Homo sapiens TADA2A Transcriptional adapter 2-alpha

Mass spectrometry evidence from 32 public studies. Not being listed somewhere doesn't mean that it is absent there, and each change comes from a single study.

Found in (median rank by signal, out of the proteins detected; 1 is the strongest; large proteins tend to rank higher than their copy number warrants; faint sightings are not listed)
* HEK293T cells (Homo sapiens with Severe acute respiratory syndrome coronavirus 2) [no. 420 of 5200 (1 study)]
* colon cancer cells [no. 1300 of 6100 (1 study)]
* hCMEC/D3 cells [no. 1200 of 3200 (1 study)]
* NT2-D1 cells [no. 2100 of 4800 (1 study)]
* HEK293T cells [no. 3600 of 7200 (7 studies, 390 to 6700)]
* HEK293 cells [no. 5600 of 9800 (2 studies, 4000 to 7100)]
* Huh7 cells [no. 6100 of 11000 (1 study)]
* SH-SY5Y cells [no. 5600 of 8700 (1 study)]
* KYSE-270 cells [no. 5600 of 8300 (1 study)]
* HT-1080 cells [no. 5800 of 8900 (1 study)]
* D283 Med cells [no. 6400 of 9600 (1 study)]
* 1321N1 cells [no. 6800 of 11000 (1 study)]
* LS180 cells [no. 7100 of 11000 (1 study)]
* HCT116 cells [no. 7400 of 11000 (1 study)]

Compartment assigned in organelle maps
* nucleosol [HCC827 cells]
* nucleus, including speckles [NCI-H322 cells]
* nucleus [HEK293 cells]

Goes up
* 22Rv1 prostate cancer cells vs benign RWPE-1 cells, both in MEM [human 22Rv1 prostate cancer cells vs human RWPE-1 benign prostate epithelial cells]: 2.3× (n=3)
* gefitinib-resistant HCC827/GR vs parental HCC827 [human HCC827 lung adenocarcinoma cells]: 2.1× (n=3)
* 8 uM Bortezomib (4 h) vs untreated, proliferative cells [human IMR90 lung fibroblasts]: 1.6× (n=4)
* 8 uM Bortezomib (4 h) vs untreated, senescent cells [human IMR90 lung fibroblasts]: 1.7× (n=4)
* day 1 vs day 0 of neuronal differentiation [H9 human embryonic stem cells differentiating into induced neurons by NGN2 induction]: 1.3× (n=2)
* day 8 vs day 0 of neuronal differentiation [H9 human embryonic stem cells differentiating into induced neurons by NGN2 induction]: 1.4× (n=2)
* day 3 of neuronal differentiation vs undifferentiated iPSCs [human KOLF2.1J iPSCs differentiated into neurons in culture]: 1.5× (n=5)

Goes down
* hypoxia (1% O2, 1 week) vs normoxia (21% O2) [human HEK293 wild-type cells]: 2× (n=3)
* narciclasine (24 h) vs DMSO [human HMC3 microglial cells]: 1.6× (n=3)
* Torin2 (24 h) vs DMSO [human HMC3 microglial cells]: 1.7× (n=3)
* day 21 of neuronal differentiation vs undifferentiated iPSCs [human KOLF2.1J iPSCs differentiated into neurons in culture]: 2.3× (n=5)
* palbociclib (7 days) vs DMSO, in serum-containing medium [human MDA-MB-231 breast cancer cells]: 1.3× (n=2)
* differentiation for 10 days vs undifferentiated, wild type [human SH-SY5Y neuroblastoma cells]: 1.8× (n=3)

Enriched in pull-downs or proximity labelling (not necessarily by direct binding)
* BirA*-GR pull-down vs BirA* alone, both with dexamethasone [BioID streptavidin pull-downs of BirA*-GR from human Flp-In T-REx 293 cells vs streptavidin pull-downs of BirA* control from human Flp-In T-REx 293 cells]: quantified only in GR Dex (n=2)
* anti-IGF2BP3 pull-down vs control IgG, tunicamycin [anti-IGF2BP3 or control IgG immunoprecipitates from human HCT116 cells]: quantified only in IGF2BP3 tunicamycin (n=3)
* anti-IGF2BP3 pull-down with RNase wash vs control IgG, DMSO vehicle [anti-IGF2BP3 or control IgG immunoprecipitates from human HCT116 cells]: quantified only in IGF2BP3 DMSO RNase (n=3)
* BirA*-CoREST1 pull-down vs BirA*-NLS [streptavidin pull-downs from human HEK293T cells transiently expressing BirA* fusion proteins]: 4.2× (n=3)
* BirA*-PHF21A pull-down vs BirA*-NLS [streptavidin pull-downs from human HEK293T cells transiently expressing BirA* fusion proteins]: 7.3× (n=3)
* SUMO2/3 pull-down vs IgG control pull-down, vehicle-treated [RIME chromatin pull-downs from human VCaP cells]: quantified only in SUMO DMSO vehicle (n=3)

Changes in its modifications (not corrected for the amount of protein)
* S361 phosphorylation (O75478): DYRK1B-SFB overexpression (doxycycline, 36 h) vs DYRK1B control line [human RPE1 epithelial cells]: 1.4× higher (n=2)